**Tc00.1047053511385.100 (Uncharacterized protein) in Trypanosoma cruzi [Q4DKG7]**

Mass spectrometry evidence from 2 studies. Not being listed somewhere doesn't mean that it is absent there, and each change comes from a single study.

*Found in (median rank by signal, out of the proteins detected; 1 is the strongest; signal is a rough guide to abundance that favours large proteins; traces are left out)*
- cultured cells — #850 of 3200 (1 study)
- cultured cells (Trypanosoma cruzi with Rattus norvegicus) — #1900 of 3100 (1 study)
- amastigotes — #2600 of 4700 (1 study)
- epimastigotes — #4000 of 7500 (1 study)

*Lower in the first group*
- metacyclic trypomastigotes vs epimastigotes — Trypanosoma cruzi Sylvio X10 metacyclic trypomastigotes purified from culture vs Trypanosoma cruzi Sylvio X10 epimastigotes from axenic culture — 3.4-fold (n=4)
- amastigotes vs epimastigotes — Trypanosoma cruzi Sylvio X10 amastigotes purified from infected H9-C2 cardiomyocyte cultures vs Trypanosoma cruzi Sylvio X10 epimastigotes from axenic culture — 3.6-fold (n=4)
- cell-derived trypomastigotes vs epimastigotes — Trypanosoma cruzi Sylvio X10 cell culture-derived trypomastigotes from infected H9-C2 cardiomyocyte cultures vs Trypanosoma cruzi Sylvio X10 epimastigotes from axenic culture — 2.3-fold (n=4)